**Sus scrofa Sulfurtransferase (TST)**

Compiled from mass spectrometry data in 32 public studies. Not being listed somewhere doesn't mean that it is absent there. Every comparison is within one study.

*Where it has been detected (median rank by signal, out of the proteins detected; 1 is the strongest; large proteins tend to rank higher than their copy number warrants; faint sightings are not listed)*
• liver; rank 68 of 3700 (2 studies, 51 to 84)
• stomach pylorus; rank 110 of 3000 (1 study)
• bladder urothelium; rank 52 of 490 (1 study)
• stomach fundus; rank 140 of 2400 (1 study)
• kidney; rank 170 of 3300 (1 study)
• pancreas; rank 250 of 6500 (2 studies, 220 to 280)
• pancreatic ductal organoids; rank 380 of 8300 (1 study)
• right ventricle; rank 350 of 5000 (1 study)
• left ventricle; rank 380 of 5000 (1 study)
• cecum; rank 320 of 3500 (1 study)
• left atrium; rank 440 of 5200 (1 study)
• glomerulus; rank 230 of 1400 (1 study)
• right atrium; rank 460 of 5200 (1 study)
• duodenum; rank 390 of 3500 (1 study)
• fermented sausage (Sus scrofa with Lactococcus lactis); rank 330 of 1900 (1 study)
• distal colon; rank 430 of 3200 (1 study)
• endometrium; rank 610 of 5100 (1 study)
• heart left ventricle; rank 460 of 2400 (2 studies, 460 to 470)
• caudate nucleus; rank 670 of 5100 (1 study)
• lung; rank 690 of 4600 (1 study)
• jejunum; rank 600 of 3500 (1 study)
• pituitary gland; rank 860 of 6400 (1 study)
• ileum; rank 630 of 3300 (1 study)
• cerebral cortex; rank 830 of 4600 (1 study)
• skeletal muscle; rank 730 of 3000 (1 study)
• anterior pituitary cells; rank 1100 of 6400 (1 study)
• proximal colon; rank 850 of 3500 (1 study)
• breast; rank 670 of 2200 (1 study)
• lung; rank 1000 of 4200 (2 studies, 880 to 1100)
• longissimus dorsi muscle; rank 1200 of 5100 (1 study)
• jejunum; rank 610 of 1300 (1 study)
• jejunum (Sus scrofa domesticus with Porcine epidemic diarrhea virus); rank 640 of 1300 (1 study)
• lung lower lobe; rank 1100 of 3200 (1 study)
• lung upper lobe; rank 1100 of 2900 (1 study)
• heart; rank 1000 of 2400 (1 study)
• vocal fold; rank 850 of 1600 (1 study)
• artery; rank 1000 of 2100 (1 study)
• airway leukocytes; rank 1100 of 2400 (1 study)
• peripheral blood mononuclear cells; rank 1400 of 2800 (1 study)
• granulosa cells; rank 1900 of 3700 (2 studies, 1200 to 2500)

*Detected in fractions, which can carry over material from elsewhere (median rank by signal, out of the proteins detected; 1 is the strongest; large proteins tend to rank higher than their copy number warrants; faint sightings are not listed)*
• liver, cytosol; rank 100 of 1300 (1 study)
• liver, microsomes; rank 180 of 1600 (1 study)
• liver, microsomes; rank 240 of 1800 (1 study)
• kidney, cytosol; rank 240 of 1600 (1 study)